# Begain, Brain-enriched guanylate kinase-associated protein, Mus musculus [Q68EF6]

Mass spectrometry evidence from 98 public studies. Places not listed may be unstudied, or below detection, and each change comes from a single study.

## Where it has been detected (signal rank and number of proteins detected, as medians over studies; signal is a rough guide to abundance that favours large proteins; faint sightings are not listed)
- osteoclasts  no. 1400 of 3500 (1 study)
- prefrontal cortex  no. 1800 of 5600 (4 studies, 1600 to 2800)
- cerebral cortex  no. 2100 of 6500 (10 studies, middle half 2000 to 2800)
- thalamus  no. 2600 of 8800 (1 study)
- dentate gyrus  no. 1700 of 3800 (2 studies, 1600 to 1800)
- frontal cortex  no. 2100 of 5400 (2 studies)
- hippocampus  no. 2000 of 4900 (27 studies, middle half 1700 to 2600)
- brain  no. 2300 of 6000 (24 studies, middle half 1800 to 3100)
- cortical neurons  no. 3200 of 8600 (1 study)
- olfactory bulb  no. 2600 of 5200 (2 studies, 2500 to 2700)
- striatum  no. 2900 of 6100 (6 studies, 1600 to 4300)
- cortex  no. 2800 of 4200 (1 study)
- retina  no. 3500 of 6700 (4 studies, 2800 to 4400)
- liver  no. 4300 of 8100 (2 studies, 3900 to 4700)
- hypothalamus  no. 3900 of 6700 (4 studies, 3000 to 4200)
- primary neurons  no. 4700 of 9200 (1 study)
- kidney  no. 5100 of 11000 (1 study)
- cerebellum  no. 4400 of 6800 (2 studies, 4100 to 4700)
- hippocampal graft (Homo sapiens with Mus musculus)  no. 4800 of 7600 (1 study)

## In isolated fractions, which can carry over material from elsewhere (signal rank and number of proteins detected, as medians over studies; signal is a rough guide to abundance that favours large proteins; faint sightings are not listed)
- hippocampus, synaptic membranes  no. 510 of 2900 (1 study)
- prefrontal cortex, synaptic membranes  no. 600 of 3100 (1 study)
- cerebral cortex, synaptoneurosomes  no. 1200 of 8600 (1 study)
- brain, membranes  no. 1000 of 4300 (2 studies, 960 to 1100)
- brain, synaptoneurosomes  no. 1100 of 4300 (1 study)
- hippocampus, synaptosomes  no. 1400 of 5000 (3 studies, 940 to 1800)

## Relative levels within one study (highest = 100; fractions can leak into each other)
- brain 100, liver 28, kidney 20
- brain 100, liver 30, kidney 25
- hippocampus 100, frontal cortex 80, septum 66, olfactory bulb 53, down to cerebellum 21

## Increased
- 4 weeks vs 1 week of age, in brain of C57BL/6J mice: 2.2-fold (n=9)

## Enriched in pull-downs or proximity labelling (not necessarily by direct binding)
- astrocyte TurboID pull-down vs tdTomato control pull-down, both PBS-injected, in streptavidin pull-downs of biotinylated proteins from cortex of adult mice with astrocyte-specific AAV expression: 5.3-fold (n=3)
- astrocyte TurboID pull-down vs tdTomato control pull-down, both LPS-injected, in streptavidin pull-downs of biotinylated proteins from cortex of adult mice with astrocyte-specific AAV expression: 7.1-fold (n=3)
- TH-Cre;Rosa26-TurboID biotinylated-protein pull-down vs wild-type without TurboID, in streptavidin pull-downs from brainstem of adult mice: quantified only in TurboID mice (n=3)
- PSD95 turboID vs cytosolic turboID, in streptavidin pull-downs of biotinylated proteins from mouse cortical neurons: 3-fold (n=2)
- Homer1 turboID vs cytosolic turboID, in streptavidin pull-downs of biotinylated proteins from mouse cortical neurons: 4-fold (n=2)
- PSD95 turboID vs no turboID, in streptavidin pull-downs of biotinylated proteins from mouse cortical neurons: 37-fold (n=2)
- PSD95 BioID pull-down vs luciferase BioID control, in BioID streptavidin pull-downs from cultured mouse cortical neurons: 2.9-fold (n=3)
- PSD95 intrabody-TurboID vs control TurboID, wild-type mice, 1 month, in biotinylated proteins captured from hippocampal CA1 pyramidal neurons of mice: 2.4-fold (n=4)
- PSD95-TurboID in stratum radiatum vs control TurboID, in biotinylated proteins captured from hippocampal CA1 of mice: 3-fold (n=4)
- PSD95 intrabody-TurboID vs control TurboID, in biotinylated proteins captured from hippocampal CA1 pyramidal neurons of mice: 2.8-fold (n=4)
- Homer1 intrabody-TurboID vs control TurboID, in biotinylated proteins captured from hippocampal CA1 pyramidal neurons of mice: 4.2-fold (n=4)
- PSD95-FLAG pull-down vs no-FLAG control, in anti-FLAG pull-downs from hippocampus of P150 mice: 26-fold (n=3)
- PSD-targeted TurboID vs no TurboID, in streptavidin pull-downs from somatosensory cortex of Tlx3-Cre mice (layer 5 IT neurons): quantified only in Tlx3 PSD (n=2)
- PSD-targeted TurboID vs cytoplasmic TurboID, in streptavidin pull-downs from somatosensory cortex of Tlx3-Cre mice (layer 5 IT neurons): 3.7-fold (n=3)
- PSD-targeted TurboID vs no TurboID, in streptavidin pull-downs from somatosensory cortex of Sim1-Cre mice (layer 5 PT neurons): quantified only in Sim1 PSD (n=2)
- PSD-targeted TurboID vs cytoplasmic TurboID, in streptavidin pull-downs from somatosensory cortex of Sim1-Cre mice (layer 5 PT neurons): 3.8-fold (n=3)

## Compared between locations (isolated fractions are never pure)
- cerebellum vs hippocampus, males, in Mus musculus synaptic membranes: 4.2-fold lower (n=4)
- cerebellum vs frontal cortex, in Mus musculus: 3.8-fold lower (n=8)
- kidney vs brain, in Mus musculus: 5-fold lower (n=2)
- kidney vs brain, in Mus musculus: 4-fold lower (n=2)
- liver vs brain, in Mus musculus: 3.5-fold lower (n=2)
- liver vs brain, in Mus musculus: 3.4-fold lower (n=2)

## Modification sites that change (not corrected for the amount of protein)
- S200 phosphorylation (Q68EF6): pilocarpine-induced status epilepticus vs mock treatment, both 4 h after, diazepam given to both, in hippocampus of adult male C57BL/6N mice: 1.4-fold lower (n=4)
- S357 phosphorylation (Q68EF6): pilocarpine-induced status epilepticus vs mock treatment, both 4 h after, diazepam given to both, in hippocampus of adult male C57BL/6N mice: 2-fold higher (n=4)
- S357 phosphorylation (Q68EF6): pilocarpine-induced status epilepticus vs mock treatment, both 24 h after, diazepam given to both, in hippocampus of adult male C57BL/6N mice: 1.4-fold higher (n=4)
- S441 phosphorylation (Q68EF6): high KCl (56 mM, 5 min) vs low KCl (5.6 mM, 5 min), in cultured hippocampal neurons from mouse embryos (DIV21): 3-fold lower (n=4)
- S473 phosphorylation (Q68EF6): high KCl (56 mM, 5 min) vs low KCl (5.6 mM, 5 min), in cultured hippocampal neurons from mouse embryos (DIV21): 2-fold lower (n=4)
- S473 phosphorylation (Q68EF6): pilocarpine-induced status epilepticus vs mock treatment, both 4 h after, diazepam given to both, in hippocampus of adult male C57BL/6N mice: 1.4-fold lower (n=4)
- S473+T478 phosphorylation (Q68EF6): TrkC D240A;D242A knock-in vs wild type, in hippocampus of 4-week-old mice: 1.5-fold higher (n=4)
- S473+Y476 phosphorylation (Q68EF6): TrkC D240A;D242A knock-in vs wild type, in cortex of 4-6 week-old mice: 1.4-fold higher (n=4)
- S473+Y476 phosphorylation (Q68EF6): TrkC D240A;D242A knock-in vs wild type, in hippocampus of 4-week-old mice: 1.5-fold higher (n=4)
- S510 phosphorylation (Q68EF6): high KCl (56 mM, 5 min) vs low KCl (5.6 mM, 5 min), in cultured hippocampal neurons from mouse embryos (DIV21): 3.9-fold lower (n=4)
- S524 phosphorylation (Q68EF6): pilocarpine-induced status epilepticus vs mock treatment, both 4 h after, diazepam given to both, in hippocampus of adult male C57BL/6N mice: 1.4-fold lower (n=4)
- S540+S541 phosphorylation (Q68EF6): TrkC D240A;D242A knock-in vs wild type, in cortex of 4-6 week-old mice: 1.3-fold lower (n=4)
- Y476 phosphorylation (Q68EF6): pilocarpine-induced status epilepticus vs mock treatment, both 24 h after, diazepam given to both, in hippocampus of adult male C57BL/6N mice: 1.7-fold lower (n=4)